## Glycine max Plasma membrane ATPase (LOC100791692)

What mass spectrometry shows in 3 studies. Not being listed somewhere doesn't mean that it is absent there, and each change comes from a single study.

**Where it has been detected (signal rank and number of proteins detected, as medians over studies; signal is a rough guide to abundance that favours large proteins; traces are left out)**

* leaf: no. 940 of 4500 (2 studies, 180 to 1700)
* root: no. 2300 of 5500 (1 study)

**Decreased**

* flooding (2 days) vs non-flooded, in wild type [roots including hypocotyl of 4-day-old soybean seedlings, cultivar Enrei]: 2-fold (n=3)
* flooding (2 days) vs non-flooded, in mutant line [roots including hypocotyl of 4-day-old soybean seedlings, flooding-tolerant mutant line]: 1.9-fold (n=3)